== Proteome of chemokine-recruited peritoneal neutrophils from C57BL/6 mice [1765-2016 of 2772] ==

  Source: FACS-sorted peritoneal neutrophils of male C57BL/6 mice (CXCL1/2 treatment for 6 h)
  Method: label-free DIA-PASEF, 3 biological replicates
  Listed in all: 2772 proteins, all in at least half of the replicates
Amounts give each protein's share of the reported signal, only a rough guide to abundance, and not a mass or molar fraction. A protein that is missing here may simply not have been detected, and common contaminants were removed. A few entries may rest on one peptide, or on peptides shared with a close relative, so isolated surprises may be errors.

1765. Plcb2 – 1-phosphatidylinositol 4,5-bisphosphate phosphodiesterase beta-2 — 85 ppm
1766. Cdc42bpb – Serine/threonine-protein kinase MRCK beta — 85 ppm
1767. Dhfr – Dihydrofolate reductase — 85 ppm
1768. Blvra – Biliverdin reductase A — 85 ppm
1769. H2-Q10 – H-2 class I histocompatibility antigen, Q10 alpha chain — 85 ppm
1770. Nomo1 – BOS complex subunit NOMO1 — 84 ppm
1771. Rbm22 – Pre-mRNA-splicing factor RBM22 — 84 ppm
1772. Tsg101 – Tumor susceptibility gene 101 protein — 84 ppm
1773. Bcat2 – Branched-chain-amino-acid aminotransferase, mitochondrial — 84 ppm
1774. Bet1 – BET1 homolog — 84 ppm
1775. Pfdn6 – Prefoldin subunit 6 — 84 ppm
1776. Tubg1/Tubg2 – Tubulin gamma-1 chain — 84 ppm
1777. Ppp1r3d – Protein phosphatase 1 regulatory subunit — 84 ppm
1778. Tm9sf4 – Transmembrane 9 superfamily member 4 — 84 ppm
1779. Rangap1 – Ran GTPase-activating protein 1 — 84 ppm
1780. Gngt2 – Guanine nucleotide-binding protein G(I)/G(S)/G(O) subunit gamma-T2 — 84 ppm
1781. Poldip3 – Polymerase delta-interacting protein 3 — 84 ppm
1782. Gale – UDP-glucose 4-epimerase — 84 ppm
1783. Cab39 – Calcium-binding protein 39 — 83 ppm
1784. Acbd3 – Golgi resident protein GCP60 — 83 ppm
1785. Czib – CXXC motif containing zinc binding protein — 83 ppm
1786. Gatad2a – Transcriptional repressor p66 alpha — 83 ppm
1787. Commd10 – COMM domain-containing protein 10 — 83 ppm
1788. Slc25a10 – Mitochondrial dicarboxylate carrier — 83 ppm
1789. Mri1 – Methylthioribose-1-phosphate isomerase — 83 ppm
1790. Cpt1a – Carnitine O-palmitoyltransferase 1, liver isoform — 83 ppm
1791. Fcgr4 – Low affinity immunoglobulin gamma Fc region receptor III-A — 83 ppm
1792. Wdfy4 – WD repeat- and FYVE domain-containing protein 4 — 83 ppm
1793. Ehbp1l1 – EH domain-binding protein 1-like protein 1 — 83 ppm
1794. Ube2h – Ubiquitin-conjugating enzyme E2 H — 83 ppm
1795. Fkbp15 – FK506-binding protein 15 — 83 ppm
1796. Vmn2r3 – Vomeronasal 2, receptor 3 — 83 ppm
1797. Tinagl1 – Tubulointerstitial nephritis antigen-like — 83 ppm
1798. Itpr2 – Inositol 1,4,5-trisphosphate-gated calcium channel ITPR2 — 83 ppm
1799. Orm2 – Alpha-1-acid glycoprotein 2 — 82 ppm
1800. Cops6 – COP9 signalosome complex subunit 6 — 82 ppm
1801. F13b – Coagulation factor XIII B chain — 82 ppm
1802. Itih3 – Inter-alpha-trypsin inhibitor heavy chain H3 — 82 ppm
1803. Kctd8/Kctd16 – BTB/POZ domain-containing protein KCTD8 — 82 ppm
1804. Pmm2 – Phosphomannomutase 2 — 81 ppm
1805. Crat – Carnitine O-acetyltransferase — 81 ppm
1806. U2surp – U2 snRNP-associated SURP motif-containing protein — 81 ppm
1807. Rps21 – Small ribosomal subunit protein eS21 — 81 ppm
1808. Pepd – Xaa-Pro dipeptidase — 81 ppm
1809. Srp14 – Signal recognition particle 14 kDa protein — 81 ppm
1810. Gpc1 – Glypican-1 — 81 ppm
1811. Usp47 – Ubiquitin carboxyl-terminal hydrolase 47 — 80 ppm
1812. Arl8a – ADP-ribosylation factor-like protein 8A — 80 ppm
1813. Arap3 – Arf-GAP with Rho-GAP domain, ANK repeat and PH domain-containing protein 3 — 80 ppm
1814. Pacs1 – Phosphofurin acidic cluster sorting protein 1 — 80 ppm
1815. Arid3a – AT-rich interactive domain-containing protein 3A — 80 ppm
1816. Gm14325 – Predicted gene 14325 — 80 ppm
1817. Cops4 – COP9 signalosome complex subunit 4 — 80 ppm
1818. Nqo2 – Ribosyldihydronicotinamide dehydrogenase [quinone] — 80 ppm
1819. Utrn – Utrophin — 80 ppm
1820. Scamp1 – Secretory carrier-associated membrane protein 1 — 80 ppm
1821. Gtf2f2 – General transcription factor IIF subunit 2 — 79 ppm
1822. Atp2c1 – Calcium-transporting ATPase type 2C member 1 — 79 ppm
1823. Rcn1 – Reticulocalbin-1 — 79 ppm
1824. Irak4 – Interleukin-1 receptor-associated kinase 4 — 79 ppm
1825. Tgfbi – Transforming growth factor-beta-induced protein ig-h3 — 79 ppm
1826. Prorsd1 – Prolyl-tRNA synthetase associated domain-containing protein 1 — 79 ppm
1827. Usp14 – Ubiquitin carboxyl-terminal hydrolase 14 — 79 ppm
1828. Nup214 – Nuclear pore complex protein Nup214 — 79 ppm
1829. Nat2 – Arylamine N-acetyltransferase 2 — 78 ppm
1830. Acadsb – Short/branched chain specific acyl-CoA dehydrogenase, mitochondrial — 78 ppm
1831. Snrpd2 – Small nuclear ribonucleoprotein Sm D2 — 78 ppm
1832. Cdc40 – Pre-mRNA-processing factor 17 — 78 ppm
1833. Polr2b – DNA-directed RNA polymerase II subunit RPB2 — 78 ppm
1834. Ces1c – Carboxylesterase 1C — 77 ppm
1835. H1-0 – Histone H1.0 — 77 ppm
1836. Iqcj-Schip1/Schip1 – IQCJ-SCHIP1 readthrough transcript protein — 77 ppm
1837. Smarce1 – SWI/SNF-related matrix-associated actin-dependent regulator of chromatin subfamily E member 1 — 77 ppm
1838. Ctnna1 – Catenin alpha-1 — 77 ppm
1839. Samm50 – Sorting and assembly machinery component 50 homolog — 77 ppm
1840. Irf2 – Interferon regulatory factor 2 — 77 ppm
1841. Armc8 – Armadillo repeat-containing protein 8 — 77 ppm
1842. Cd82 – CD82 antigen — 77 ppm
1843. Nfs1 – Cysteine desulfurase — 77 ppm
1844. Rpl27 – Large ribosomal subunit protein eL27 — 77 ppm
1845. Exosc4 – Exosome complex component RRP41 — 77 ppm
1846. Mgl2 – Macrophage galactose N-acetyl-galactosamine specific lectin 2 — 76 ppm
1847. Tubb6 – Tubulin beta-6 chain — 76 ppm
1848. Lpp – Lipoma-preferred partner homolog — 76 ppm
1849. Vrk1 – Serine/threonine-protein kinase VRK1 — 76 ppm
1850. Cpsf7 – Cleavage and polyadenylation specificity factor subunit 7 — 76 ppm
1851. Rbm8a – RNA-binding protein 8A — 76 ppm
1852. Psmd8 – 26S proteasome non-ATPase regulatory subunit 8 — 76 ppm
1853. Uba3 – NEDD8-activating enzyme E1 catalytic subunit — 76 ppm
1854. Gsk3b – Glycogen synthase kinase-3 beta — 76 ppm
1855. Kmt5a – N-lysine methyltransferase KMT5A — 76 ppm
1856. Dock11 – Dedicator of cytokinesis protein 11 — 76 ppm
1857. Siglec12 – Sialic acid-binding Ig-like lectin 12 — 76 ppm
1858. Hmgb3 – High mobility group protein B3 — 75 ppm
1859. Naga – Alpha-N-acetylgalactosaminidase — 75 ppm
1860. Bcl10 – B-cell lymphoma/leukemia 10 — 75 ppm
1861. Raver1 – Ribonucleoprotein PTB-binding 1 — 75 ppm
1862. Ctnnd1 – Catenin delta-1 — 75 ppm
1863. Smc4 – Structural maintenance of chromosomes protein 4 — 75 ppm
1864. Tsn – Translin — 75 ppm
1865. Arg2 – Arginase-2, mitochondrial — 75 ppm
1866. Map2k3 – Dual specificity mitogen-activated protein kinase kinase 3 — 75 ppm
1867. Pnn – Pinin — 75 ppm
1868. Naca – Nascent polypeptide-associated complex subunit alpha, muscle-specific form — 75 ppm
1869. Rfc4 – Replication factor C subunit 4 — 74 ppm
1870. Lamp2 – Lysosome-associated membrane glycoprotein 2 — 74 ppm
1871. Acy1 – Aminoacylase-1 — 74 ppm
1872. Fnbp1 – Formin-binding protein 1 — 74 ppm
1873. Mpc2 – Mitochondrial pyruvate carrier 2 — 74 ppm
1874. Ptpn12 – Tyrosine-protein phosphatase non-receptor type 12 — 74 ppm
1875. Ube2z – Ubiquitin-conjugating enzyme E2 Z — 74 ppm
1876. Bpgm – Bisphosphoglycerate mutase — 74 ppm
1877. Emilin2 – EMILIN-2 — 74 ppm
1878. Pla2g4a – Cytosolic phospholipase A2 — 74 ppm
1879. Ppp5c – Serine/threonine-protein phosphatase 5 — 74 ppm
1880. Camk2g – Calcium/calmodulin-dependent protein kinase type II subunit gamma — 74 ppm
1881. Cdkn1b – Cyclin-dependent kinase inhibitor 1B — 74 ppm
1882. Pycr2 – Pyrroline-5-carboxylate reductase 2 — 74 ppm
1883. Mad2l1 – Mitotic spindle assembly checkpoint protein MAD2A — 74 ppm
1884. Cdk5 – Cyclin-dependent kinase 5 — 73 ppm
1885. Add3 – Gamma-adducin — 73 ppm
1886. Taok3 – Serine/threonine-protein kinase TAO3 — 73 ppm
1887. Prp4k – Serine/threonine-protein kinase PRP4 homolog — 73 ppm
1888. Dnajc2 – DnaJ homolog subfamily C member 2 — 73 ppm
1889. Enoph1 – Enolase-phosphatase E1 — 73 ppm
1890. Psme2 – Proteasome activator complex subunit 2 — 73 ppm
1891. Plbd2 – Putative phospholipase B-like 2 — 73 ppm
1892. Timm44 – Mitochondrial import inner membrane translocase subunit TIM44 — 73 ppm
1893. Dynlt1 – Dynein light chain Tctex-type 1 — 73 ppm
1894. Dnajb1 – DnaJ homolog subfamily B member 1 — 73 ppm
1895. Blmh – Bleomycin hydrolase — 73 ppm
1896. Ergic1 – Endoplasmic reticulum-Golgi intermediate compartment protein 1 — 73 ppm
1897. Hspa4l – Heat shock 70 kDa protein 4L — 73 ppm
1898. Atp2b1 – Plasma membrane calcium-transporting ATPase 1 — 72 ppm
1899. Ecm1 – Extracellular matrix protein 1 — 72 ppm
1900. Stag2 – Cohesin subunit SA-2 — 72 ppm
1901. Usp8 – Ubiquitin carboxyl-terminal hydrolase 8 — 72 ppm
1902. Plaa – Phospholipase A-2-activating protein — 72 ppm
1903. Gmeb2 – Glucocorticoid modulatory element-binding protein 2 — 72 ppm
1904. Tfap2b – Transcription factor AP-2-beta — 72 ppm
1905. Tkfc – Triokinase/FMN cyclase — 72 ppm
1906. Usp15 – Ubiquitin carboxyl-terminal hydrolase 15 — 72 ppm
1907. Nup210 – Nuclear pore membrane glycoprotein 210 — 72 ppm
1908. Tfip11 – Tuftelin-interacting protein 11 — 72 ppm
1909. Actc1 – Actin, alpha cardiac muscle 1 — 72 ppm
1910. Rpl37a – Large ribosomal subunit protein eL43 — 71 ppm
1911. Srp72 – Signal recognition particle subunit SRP72 — 71 ppm
1912. Serpinf1 – Pigment epithelium-derived factor — 71 ppm
1913. Gmppb – Mannose-1-phosphate guanylyltransferase catalytic subunit beta — 71 ppm
1914. Abcd3 – ATP-binding cassette sub-family D member 3 — 71 ppm
1915. Crot – Peroxisomal carnitine O-octanoyltransferase — 71 ppm
1916. Nup37 – Nucleoporin Nup37 — 71 ppm
1917. Golph3 – Golgi phosphoprotein 3 — 71 ppm
1918. Gapdhs – Glyceraldehyde-3-phosphate dehydrogenase, testis-specific — 71 ppm
1919. Nup188 – Nucleoporin NUP188 — 71 ppm
1920. Gna13 – Guanine nucleotide-binding protein subunit alpha-13 — 71 ppm
1921. Oas1a – 2'-5'-oligoadenylate synthase 1A — 71 ppm
1922. Naa50 – N-alpha-acetyltransferase 50 — 70 ppm
1923. Kif13b – Kinesin family member 13B — 70 ppm
1924. Irak3 – Interleukin-1 receptor-associated kinase 3 — 70 ppm
1925. Nup107 – Nuclear pore complex protein Nup107 — 70 ppm
1926. Gss – Glutathione synthetase — 70 ppm
1927. Akap13 – A-kinase anchor protein 13 — 70 ppm
1928. Slmap – Sarcolemmal membrane-associated protein — 70 ppm
1929. Triobp – TRIO and F-actin-binding protein — 70 ppm
1930. Exoc2 – Exocyst complex component 2 — 70 ppm
1931. Clasp1 – CLIP-associating protein 1 — 69 ppm
1932. Wdr48 – WD repeat-containing protein 48 — 69 ppm
1933. Bst1 – ADP-ribosyl cyclase/cyclic ADP-ribose hydrolase 2 — 69 ppm
1934. Arfgef1 – Brefeldin A-inhibited guanine nucleotide-exchange protein 1 — 69 ppm
1935. Tes – Testin — 69 ppm
1936. Opa1 – Dynamin-like GTPase OPA1, mitochondrial — 69 ppm
1937. Cdv3 – Protein CDV3 — 69 ppm
1938. Lima1 – LIM domain and actin-binding protein 1 — 69 ppm
1939. Osbpl10 – Oxysterol-binding protein-related protein 10 — 69 ppm
1940. Ccdc25 – Coiled-coil domain-containing protein 25 — 69 ppm
1941. Etf1 – Eukaryotic peptide chain release factor subunit 1 — 69 ppm
1942. Atp11b – Phospholipid-transporting ATPase IF — 69 ppm
1943. Atg5 – Autophagy protein 5 — 68 ppm
1944. Cad – Multifunctional protein CAD — 68 ppm
1945. Tnpo3 – Transportin-3 — 68 ppm
1946. Ndufb7 – NADH dehydrogenase [ubiquinone] 1 beta subcomplex subunit 7 — 68 ppm
1947. Cracdl – Capping protein inhibiting regulator of actin like — 68 ppm
1948. Mgat2 – Alpha-1,6-mannosyl-glycoprotein 2-beta-N-acetylglucosaminyltransferase — 68 ppm
1949. Cpsf2 – Cleavage and polyadenylation specificity factor subunit 2 — 68 ppm
1950. Brd4 – Bromodomain-containing protein 4 — 68 ppm
1951. Card9 – Caspase recruitment domain-containing protein 9 — 68 ppm
1952. Hibadh – 3-hydroxyisobutyrate dehydrogenase, mitochondrial — 68 ppm
1953. Pds5b – Sister chromatid cohesion protein PDS5 homolog B — 67 ppm
1954. Sec23b – Protein transport protein Sec23B — 67 ppm
1955. Map3k20 – Mitogen-activated protein kinase kinase kinase 20 — 67 ppm
1956. Ube2i – SUMO-conjugating enzyme UBC9 — 67 ppm
1957. Slc2a6 – Solute carrier family 2, facilitated glucose transporter member 6 — 67 ppm
1958. Lcmt1 – Leucine carboxyl methyltransferase 1 — 67 ppm
1959. Acot2 – Acyl-coenzyme A thioesterase 2, mitochondrial — 67 ppm
1960. Eif1ax – Eukaryotic translation initiation factor 1A, X-chromosomal — 67 ppm
1961. Kcnab2 – Voltage-gated potassium channel subunit beta-2 — 67 ppm
1962. Pik3r1 – Phosphatidylinositol 3-kinase regulatory subunit alpha — 67 ppm
1963. Mob3a – MOB kinase activator 3A — 67 ppm
1964. Ube2v2 – Ubiquitin-conjugating enzyme E2 variant 2 — 66 ppm
1965. Idh3b – Isocitrate dehydrogenase [NAD] subunit, mitochondrial — 66 ppm
1966. Ap3s1 – AP-3 complex subunit sigma-1 — 66 ppm
1967. Ano6 – Anoctamin-6 — 66 ppm
1968. Pcif1 – mRNA (2'-O-methyladenosine-N(6)-)-methyltransferase — 66 ppm
1969. Mocos – Molybdenum cofactor sulfurase — 66 ppm
1970. Hdgfl2 – Hepatoma-derived growth factor-related protein 2 — 66 ppm
1971. Erbin – Erbin — 66 ppm
1972. Apex1 – DNA repair nuclease/redox regulator APEX1 — 66 ppm
1973. Cdc5l – Cell division cycle 5-like protein — 66 ppm
1974. Anapc4 – Anaphase-promoting complex subunit 4 — 66 ppm
1975. Naglu – Alpha-N-acetylglucosaminidase — 65 ppm
1976. Oxsr1 – Serine/threonine-protein kinase OSR1 — 65 ppm
1977. Fli1 – Friend leukemia integration 1 transcription factor — 65 ppm
1978. Plekhg3 – Pleckstrin homology domain-containing family G member 3 — 65 ppm
1979. Tomm34 – Mitochondrial import receptor subunit TOM34 — 65 ppm
1980. Synj1 – Synaptojanin-1 — 65 ppm
1981. Arl1 – ADP-ribosylation factor-like protein 1 — 65 ppm
1982. Ppm1b – Protein phosphatase 1B — 65 ppm
1983. Ppp1cc – Serine/threonine-protein phosphatase PP1-gamma catalytic subunit — 65 ppm
1984. Gorasp2 – Golgi reassembly-stacking protein 2 — 65 ppm
1985. Zw10 – Centromere/kinetochore protein zw10 homolog — 64 ppm
1986. Wls – Protein wntless homolog — 64 ppm
1987. Csnk2b – Casein kinase II subunit beta — 64 ppm
1988. Sh3bp2 – SH3 domain-binding protein 2 — 64 ppm
1989. Rfc3 – Replication factor C subunit 3 — 64 ppm
1990. Emc2 – ER membrane protein complex subunit 2 — 64 ppm
1991. Ctps2 – CTP synthase 2 — 64 ppm
1992. Rbbp5 – Retinoblastoma-binding protein 5 — 64 ppm
1993. Serpina1d – Alpha-1-antitrypsin 1-4 — 63 ppm
1994. Vcpip1 – Deubiquitinating protein VCPIP1 — 63 ppm
1995. Btf3 – Transcription factor BTF3 — 63 ppm
1996. Acot8 – Acyl-coenzyme A thioesterase 8 — 63 ppm
1997. Lipe – Hormone-sensitive lipase — 63 ppm
1998. Chordc1 – Cysteine and histidine-rich domain-containing protein 1 — 63 ppm
1999. Tamm41 – Phosphatidate cytidylyltransferase, mitochondrial — 63 ppm
2000. Ube2m – NEDD8-conjugating enzyme Ubc12 — 63 ppm
2001. Ndufb8 – NADH dehydrogenase [ubiquinone] 1 beta subcomplex subunit 8, mitochondrial — 63 ppm
2002. Pgs1 – CDP-diacylglycerol--glycerol-3-phosphate 3-phosphatidyltransferase, mitochondrial — 63 ppm
2003. Scfd1 – Sec1 family domain-containing protein 1 — 62 ppm
2004. Dtx3l – E3 ubiquitin-protein ligase DTX3L — 62 ppm
2005. Nherf2 – Na(+)/H(+) exchange regulatory cofactor NHE-RF2 — 62 ppm
2006. Abcb7 – Iron-sulfur clusters transporter ABCB7, mitochondrial — 62 ppm
2007. Mast3 – Microtubule-associated serine/threonine-protein kinase 3 — 62 ppm
2008. Rnaseh2c – Ribonuclease H2 subunit C — 62 ppm
2009. Vps33a – Vacuolar protein sorting-associated protein 33A — 62 ppm
2010. Ndufb10 – NADH dehydrogenase [ubiquinone] 1 beta subcomplex subunit 10 — 62 ppm
2011. Prmt9 – Protein arginine N-methyltransferase 9 — 62 ppm
2012. Cd38 – ADP-ribosyl cyclase/cyclic ADP-ribose hydrolase 1 — 62 ppm
2013. Nup98 – Nuclear pore complex protein Nup98-Nup96 — 62 ppm
2014. Faf1 – FAS-associated factor 1 — 62 ppm
2015. Pfkfb2 – 6-phosphofructo-2-kinase/fructose-2,6-bisphosphatase 2 — 62 ppm
2016. Txnl1 – Thioredoxin-like protein 1 — 62 ppm